== DEAD-box ATP-dependent RNA helicase 57 (RH57), Arabidopsis thaliana ==

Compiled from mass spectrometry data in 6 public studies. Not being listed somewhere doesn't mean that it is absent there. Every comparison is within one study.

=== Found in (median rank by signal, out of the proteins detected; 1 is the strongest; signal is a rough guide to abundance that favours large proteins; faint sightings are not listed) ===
* root: #4400 of 7800 (2 studies, 4100 to 4600)
* whole plant: #7100 of 10000 (1 study)

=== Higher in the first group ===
* phosphate vs phosphate-starved [Arabidopsis thaliana suspension cell cultures]: quantified only in phosphate (n=4)
* phosphate vs phosphite [Arabidopsis thaliana suspension cell cultures]: 2× (n=4)
* imbibed (48 h) vs after-ripened seeds, monosomal fraction [seeds of Arabidopsis thaliana accession Col-0]: 5.4× (n=3)

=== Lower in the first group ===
* Cvi-0 vs Col-0, imbibed seeds, monosomal fraction [seeds of Arabidopsis thaliana accession Cvi-0 vs seeds of Arabidopsis thaliana accession Col-0]: 5.1× (n=3)
* Cvi-0 vs Col-0, imbibed seeds, polysomal fraction [seeds of Arabidopsis thaliana accession Cvi-0 vs seeds of Arabidopsis thaliana accession Col-0]: 2.7× (n=3)

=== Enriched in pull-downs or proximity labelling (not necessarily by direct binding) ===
* VRN1-FLAG line #24 IP vs IP in wild type without the transgene [anti-FLAG immunoprecipitates from crosslinked nuclei of Arabidopsis thaliana seedlings]: 8.3× (n=2)
* VRN1-FLAG line #37 IP vs IP in wild type without the transgene [anti-FLAG immunoprecipitates from crosslinked nuclei of Arabidopsis thaliana seedlings]: 14× (n=2)